Plasma proteome of aged female sham-operated mice on chow (rows 1–532 of 1065)

Blood plasma was taken by cardiac puncture from aged female C57BL/6J mice (18–22 months old at purchase) that had sham surgery and were kept on standard chow. These mice are the healthy reference group in a study of an obesity-related heart failure with preserved ejection fraction (HFpEF) model, in which the other groups got a high-fat diet and angiotensin II. Proteins were measured by label-free data-independent acquisition.

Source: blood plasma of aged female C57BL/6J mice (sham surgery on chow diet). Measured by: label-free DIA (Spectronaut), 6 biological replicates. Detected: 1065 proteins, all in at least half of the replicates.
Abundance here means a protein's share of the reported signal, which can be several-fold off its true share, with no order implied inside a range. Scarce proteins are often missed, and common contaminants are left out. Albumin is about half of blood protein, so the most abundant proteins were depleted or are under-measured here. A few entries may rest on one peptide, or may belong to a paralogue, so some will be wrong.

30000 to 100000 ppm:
A1bg; Apoa1; Fgb; Pzp; Serpina1b; Tf.

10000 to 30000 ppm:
Ahsg; Apoa2; Apoa4; Cp; Fga; Fgg; Gc; Hbb-bs; Hpx; Ighm; Kng1; Plg; Serpina1d; Serpina3m.
Serpinc1.

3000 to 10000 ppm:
Afm; Ambp; Apoc1; Apoc3; Apoe; Apoh; C3; Ces1c; Cfh; Cfi; Clu; Cpn2.
F2; Fetub; Fn1; Gm20547; Gsn; H2-Q10; Hba-a1; Hrg; Itih1; Itih2; Itih4; Kng2.
Lifr; Pon1; Serpina1c; Serpina3k; Serpina3n; Serpina6; Serpind1; Serpinf2; Vtn.

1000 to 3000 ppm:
Agt; Apob; Apom; Apon; Azgp1; B2m; C4b; C5; Cfd; Cpn1; F10; F12; Gpld1; H2-Q4; Hgfac; Igkc; Igkv4-55; Igkv4-62; Inhca; Itih3; Itih4.
Klkb1; Lrg1; Lum; Mbl2; Mug1; Orm1; Ig kappa chain V-III region PC 7175 (P01671); Pglyrp2; Qsox1; Saa4; Scg3; Serping1; Trf; Ttr.

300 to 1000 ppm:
Ace; Actb; Actc1; Adipoq; AI182371; Alb; Aldh2; Apcs; Apoc2; Apoc4; C1s1; C4bpa; C7; C9; Cd5l; Ces1b; Cfp; Coasy; Coro1b; Cpb2; Cpq; Crp.
Ctsb; Ecm1; Egfr; Ercc6l; F13a1; F13b; F5; Fbln1; Gp1ba; Gpx3; H2-Q1; Igfals; Ighv1-82; Igkv5-39; Iglv1; Il1rap; Jchain; Lcat; Masp2; Mbl1; Ig kappa chain V-III region PC 2880/PC 1229 (P01654); Pdlim1.
Pltp; Psmb2; Rbp4; Selenop; Serpina10; Serpina7; Serpinf1; Spp2; Tns4.

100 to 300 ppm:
A2m; Akt2; Amy1; Bche; Btd; C1qb; C1ra; C2.
C6; C8g; Ca2; Cd44; Cela1; Cfhr1; Cfhr2; Cfhr4.
Clec3b; Csf1r; Cst3; Ctse; Efemp1; Epb42; F9; Fbxw15.
Fcn1; H2-K1; Habp2; Hbb-b2; Icam1; Ifnar2; Igf1; Ighv1-53.
Ighv4-1; Ighv9-1; Igkv4-57; Iglc1; Lbp; Lcp1; Lyz2; Man1a1.
Man2b1; Masp1; Mst1; Orm2; Ig kappa chain V-II region 26-10 (P01631); Ig kappa chain V-III region 50S10.1 (P03977); Ig heavy chain V region AC38 205.12 (P06330); Ig heavy chain V region 6.96 (P18528).
Pi16; Picalm; Pkm; Pla2g7; Proc; Pros1; Proz; Psap.
Psmd3; Rps27/Rps27l; Sod3; Tcn2; Vcam1; Vwf.

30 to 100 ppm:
A0A1W2P766; Adgre5; Albfm1; Aldoa; Aldob; Amy2a5; Apod; Asah1.
Atp6v1b2; B4galt5; Brca2; C1qa; C1qc; C1qtnf3; C8a; Ccl8.
Cdh5; Cela2a; Ces2c; Ces2e; Clec11a; Colec10; Colec11; Ctbs.
Ctsa; Ctsd; Ctss; Ctsz; Cycs; Dpep2; Drg2; Dsg2.
Dspp; Enpp2; F7; Fam110b; Fbln5; Fcgbp; Fgl1; Flt4.
Ggh; Ghr; Glycam1; Grn; H6pd; Hamp; Hamp2; Haus3.
Hnrnpm; Hsp90b1; Hspa8; Icoslg; Ifi30; Igfbp3; Igfbp4; Ighg2b.
Ighv1-18; Ighv1-19; Ighv1-4; Ighv1-42; Ighv1-55; Ighv1-67; Ighv1-74; Ighv1-81.
Ighv3-6; Ighv5-12; Ighv5-16; Ighv5-17; Ighv6-3; Ighv6-6; Ighv7-1; Ighv8-12.
Ighv8-8; Igkv1-135; Igkv12-44; Igkv14-111; Igkv14-126; Igkv16-104; Igkv17-121; Igkv19-93.
Igkv4-53; Igkv4-58; Igkv4-63; Igkv4-70; Igkv4-80; Igkv5-48; Igkv6-15; Igkv6-17.
Igkv6-20; Igkv6-32; Igkv8-24; Igkv9-120; Igkv9-124; Iglc3; Il18bp; Il1r2.
Lars1; Ldha; Lipc; Man2b2; Map2k4; Mb; Mdh1; Me1.
Mertk; Mgam; Mtmr3; Mug2; Mup18/Mup6/Mup11; Myh6; Nap1l4; Napsa.
Nme1nme2; Nup62cl; Ig kappa chain V-V region HP R16.7 (P01644); Ig kappa chain V-V regions (P01649); Ig kappa chain V-III region PC 3741/TEPC 111 (P01660); Ig kappa chain V-III region ABPC 22/PC 9245 (P01662); Ig kappa chain V-III region PC 7210 (P01668); Ig lambda-1 chain V region S178 (P01725).
Ig heavy chain V region MOPC 104E (P01756); Ig heavy chain V-III region A4 (P01796); Pcyox1; Pde5a; Ppp2r1a; Prdx2; Prg4; Psmd5.
Ptgds; Saa1; Saa2; Scgb1a1; Sell; Serpina1e; Sparcl1; Spon2.
Tfpi; Tfrc; Tgfbi; Thbs1; Tjp2; Umod; Zyx; Zzef1.

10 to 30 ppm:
Actg1; Adgrf5; Adh1; Alcam; Angptl3; Anpep; Antxr2; Anxa6; Apobr; Apof; Arpc4; Arpc5; B4galnt1; B4galt1; Blmh; Blvrb; Bpgm.
Bpifa2; Btnl10; C1s2; C8b; Ca1; Calu; Camp; Cat; Cd14; Cd248; Cd55; Cd93; Cdh1; Cdh13; Chil3; Clec4f; Clstn1.
Col1a1; Col1a2; Comp; Creg1; Cst6; Ctrb1; Ctrl; Ctsc; Ctsl; Dag1; Dkk3; Efemp2; Eno3; Erap1; Extl2; Fabp3; Fabp4.
Fbf1; Fbp1; Fermt3; Fuca1; Gapdh; Gda; Gm94; Gnmt; Gnptg; Golga3; Gp5; Gpx1; H2-D1; Hsp90ab1; Hspa5; Hspg2; Huwe1.
Icam2; Igfbp2; Igfbp5; Igha; Ighg2c; Ighg3; Ighv1-11; Ighv1-15; Ighv1-47; Ighv1-5; Ighv1-62-2; Ighv1-69; Ighv1-77; Ighv10-1; Ighv11-1; Ighv14-1; Ighv14-2.
Ighv2-2; Ighv2-9-1; Ighv5-9-1; Ighv7-3; Ighv9-3; Igkv12-46; Igkv12-89; Igkv13-84; Igkv13-85; Igkv4-91; Igkv6-13; Igkv6-23; Igkv8-19; Igkv8-27; Igkv8-28; Iglc2; Il2rg.
Il6st; Itgam; Itgb1; Itgb2; L1cam; Lamp1; Lamp2; Loxl1; Lrp1; Lrrn4; Ltf; Lyve1; Man2a1; Mars1; Mcam; Minpp1; Mmp2.
Mrc1; Mstn; Mup2; Myh4/Myh1; Ncam1; Nf1; Nfkb1; Nptn; Nrp1; Nt5e; Oaf; Obp1b; Olfm1; Ig kappa chain V-V region MOPC 173 (P01643); Ig kappa chain V-III region PC 6308 (P01667); Ig kappa chain V-VI region XRPC 44 (P01675); Pcsk9.
Pdgfra; Pecam1; Pgk1; Plod1; Plxdc2; Pm20d1; Pon3; Postn; Ppbp; Ppic; Ppp1r14b; Prdx1; Prdx4; Procr; Prss3b; Psma1; Ptprg.
Ptprm; Pygm; Qpct; Rarres2; Rdx; Retn; Retnlg; Rnase4; Rpia; Rps3; Rsu1; Sec24c; Serpina1a; Serpina3c; Sirpa; Slc3a2; Smpd1.
Sod1; Sord; Tfpi2; Thbs4; Tnc; Tpi1; Ttc7a; Tuba4a; Vasn; Vat1; Vcl; Vnn1; Ywhaz; Zdhhc8.

The most abundant proteins are classic liver-derived plasma proteins: protease inhibitors such as pregnancy zone protein and the alpha-1-antitrypsins, transferrin, apolipoproteins, fibrinogen chains, kininogen, hemopexin and complement factors. Hemoglobin chains are also present, as expected with some red-cell lysis during blood collection.